LOC100781923, 11-oxo-beta-amyrin 30-oxidase in Glycine max [A0A0R0H2Z4]

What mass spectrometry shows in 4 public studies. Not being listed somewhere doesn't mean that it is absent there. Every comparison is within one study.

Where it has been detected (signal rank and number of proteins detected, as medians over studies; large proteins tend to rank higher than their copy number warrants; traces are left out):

- tofu  no. 370 of 1300 (1 study)
- alternative protein food  no. 880 of 4300 (1 study)
- miso (microbial community with Glycine max)  no. 600 of 1200 (1 study)
- root  no. 2200 of 5500 (1 study)
- seed  no. 1800 of 3500 (1 study)

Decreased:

- flooding (2 days) vs non-flooded, in mutant line [roots including hypocotyl of 4-day-old soybean seedlings, flooding-tolerant mutant line]: 2.1-fold (n=3)